**Claudin-8 (Cldn8), Mus musculus**

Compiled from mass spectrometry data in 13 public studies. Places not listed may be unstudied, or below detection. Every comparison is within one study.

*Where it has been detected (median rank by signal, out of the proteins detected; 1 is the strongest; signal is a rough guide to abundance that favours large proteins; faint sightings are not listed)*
  colon epithelium (Mus musculus with Citrobacter rodentium) — no. 1800 of 6300 (1 study)
  intestinal epithelial cells — no. 2300 of 7300 (1 study)
  prostate — no. 2000 of 3100 (2 studies, 2000 to 2100)
  kidney — no. 3800 of 7000 (6 studies, 3300 to 4300)
  pancreas — no. 4200 of 7400 (2 studies, 3900 to 4600)
  colon epithelial cells — no. 4900 of 7700 (1 study)

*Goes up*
  CRM12 C. rodentium-attached cells (6 dpi) vs uninfected, in EpCAM+ colonic epithelial cells sorted from distal colon of C57BL/6 mice: 1.4-fold (n=3)

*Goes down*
  cerulein-induced acute pancreatitis vs sham, in pancreas of mice: 2.4-fold (n=6)